# Proteins co-purifying with FLAG-tagged MBD2a from human Expi293F nuclear extracts

FLAG-tagged MBD2a was transiently expressed in human Expi293F cells. Nuclear extracts were then incubated with anti-FLAG beads, and the proteins that co-purified were compared with those from control anti-FLAG pull-downs. MBD2 is a methyl-CpG-binding protein that forms the chromatin-remodelling module of the NuRD complex together with GATAD2A/B, CDK2AP1 and CHD3/4/5. MBD2a is the full-length isoform and carries an N-terminal glycine–arginine-rich region that the shorter MBD2b isoform lacks.

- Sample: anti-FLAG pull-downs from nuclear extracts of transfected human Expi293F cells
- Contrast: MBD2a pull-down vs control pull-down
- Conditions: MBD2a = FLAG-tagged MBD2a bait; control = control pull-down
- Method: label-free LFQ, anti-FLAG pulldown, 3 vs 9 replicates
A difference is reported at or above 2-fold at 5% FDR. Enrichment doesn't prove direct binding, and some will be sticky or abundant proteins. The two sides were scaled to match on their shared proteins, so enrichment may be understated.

Of 212 proteins tested, 21 were enriched.

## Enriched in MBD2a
- RBBP7 Histone-binding protein RBBP7; 91x, 3/3 agree

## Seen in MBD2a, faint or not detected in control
- MBD2 Methyl-CpG-binding domain protein 2; 3/3 replicates
- MTA1 Metastasis-associated protein MTA1; 3/3 replicates
- MTA2 Metastasis-associated protein MTA2; 3/3 replicates
- GATAD2A Transcriptional repressor p66-alpha; 3/3 replicates
- GATAD2B Transcriptional repressor p66-beta; 3/3 replicates
- HDAC1 Histone deacetylase 1; 3/3 replicates
- HDAC2 Histone deacetylase 2; 3/3 replicates
- MYBBP1A Myb-binding protein 1A; 3/3 replicates
- DDX21 Nucleolar RNA helicase 2; 3/3 replicates
- RRP12 RRP12-like protein; 3/3 replicates
- PRMT1 Protein arginine N-methyltransferase 1; 3/3 replicates
- MTA3 Metastasis-associated protein MTA3; 3/3 replicates
- DDX50 ATP-dependent RNA helicase DDX50; 3/3 replicates
- GNL3 Guanine nucleotide-binding protein-like 3; 3/3 replicates
- GTF3C1 General transcription factor 3C polypeptide 1; 3/3 replicates
- RBBP4 Histone-binding protein RBBP4; 3/3 replicates
- FBL rRNA 2'-O-methyltransferase fibrillarin; 3/3 replicates
- NOP56 Nucleolar protein 56; 3/3 replicates
- SMARCA4 SWI/SNF-related matrix-associated actin-dependent regulator of chromatin subfamily A member 4; 3/3 replicates
- RPLP1 Large ribosomal subunit protein P1; 3/3 replicates

The bait captures the NuRD core: MTA1, MTA2 and MTA3, HDAC1 and HDAC2, the histone chaperone RBBP7, and both GATAD2 paralogues. It also brings down the arginine methyltransferase PRMT1 and several nucleolar proteins (MYBBP1A, DDX21, RRP12, NOP56). These may relate to the glycine–arginine-rich N-terminus of MBD2a, but nucleolar proteins are also frequent background in nuclear pull-downs.